# Arabidopsis thaliana Calmodulin-like protein 10 (CML10) [P30187]

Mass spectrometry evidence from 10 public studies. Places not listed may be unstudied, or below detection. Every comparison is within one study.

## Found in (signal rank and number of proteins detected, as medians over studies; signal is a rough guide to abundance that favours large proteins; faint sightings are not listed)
- leaf — #1600 of 3000 (3 studies, 1400 to 2100)

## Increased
- pNHP1 line vs wild type, in leaves of 28-day-old Arabidopsis thaliana plants: 2.2× (n=3)
- pNHP2 line vs wild type, in leaves of 28-day-old Arabidopsis thaliana plants: 2.1× (n=3)
- 60 min twilight vs 0 min twilight in wild type, in rosettes of Arabidopsis thaliana Col-0 plants grown in 12 h light/12 h dark: quantified only in wt 60 min (n=4)
- 72 h white light vs 0 h (etiolated), in whole seedlings of Arabidopsis thaliana Col-0 grown 3 days in the dark: 1.9× (n=3)
- 96 h white light vs 0 h (etiolated), in whole seedlings of Arabidopsis thaliana Col-0 grown 3 days in the dark: 3× (n=3)
- snap33-1 mutant vs wild type, in 12-day-old Arabidopsis thaliana seedlings: 12× (n=3)
- nitrogen starvation vs control with nitrogen, in atg7 knockout, in Arabidopsis thaliana plants: 1.9× (n=4)

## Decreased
- cycloheximide (24 h) vs no cycloheximide (24 h), wild type, in 15-day-old Arabidopsis thaliana Col-0 seedlings grown on MS agar with 1% sucrose: quantified only in WT 24 h (n=5)
- carbon starvation vs control with carbon, in atg7 knockout, in Arabidopsis thaliana plants: 1.8× (n=4)
- carbon starvation vs control with carbon, in atg8 nine-gene mutant, in Arabidopsis thaliana plants: 1.9× (n=4)

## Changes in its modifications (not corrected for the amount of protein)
- K171 ubiquitination (K-ε-GG) (P30187): dexamethasone (10 µM, 6 h, VND7 induction) vs mock, in VND7-VP16-GR line, in 10-day-old Arabidopsis thaliana seedlings: quantified only in VND7 mock (n=4)